Drosophila melanogaster Taf5 Transcription initiation factor TFIID subunit 5

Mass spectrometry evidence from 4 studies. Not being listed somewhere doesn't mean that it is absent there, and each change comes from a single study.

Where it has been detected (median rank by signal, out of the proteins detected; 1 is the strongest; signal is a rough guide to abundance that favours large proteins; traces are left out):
  prepupa	no. 1900 of 6900 (1 study)
  larva	no. 2000 of 5000 (1 study)
  S2R+ cells	no. 2900 of 4200 (1 study)

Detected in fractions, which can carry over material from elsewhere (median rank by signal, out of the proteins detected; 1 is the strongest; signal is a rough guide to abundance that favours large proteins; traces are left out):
  embryo, nucleus	no. 790 of 3600 (1 study)

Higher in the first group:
  Drosophila S2R+ cells | Fl(2)d knockdown vs lacZ control knockdown | 2× (n=4)

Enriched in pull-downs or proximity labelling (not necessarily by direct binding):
  nuclear extracts of Drosophila S2 cells | hangover-FLAG anti-FLAG IP vs untagged control anti-FLAG IP | 11× (n=3)
  nuclear extracts of Drosophila S2 cells | hangover-GFP anti-GFP IP vs untagged control anti-GFP IP | 11× (n=3)